# Macaca fascicularis ND5 NADH-ubiquinone oxidoreductase chain 5 [A0A343LDE8]

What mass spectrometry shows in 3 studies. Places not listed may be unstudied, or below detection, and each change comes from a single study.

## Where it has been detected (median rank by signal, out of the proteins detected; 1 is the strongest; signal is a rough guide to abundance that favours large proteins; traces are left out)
- sperm | rank 490 of 1500 (1 study)
- liver | rank 1400 of 4300 (1 study)
- spinal cord | rank 2400 of 5200 (1 study)
- cerebral cortex | rank 2500 of 5300 (1 study)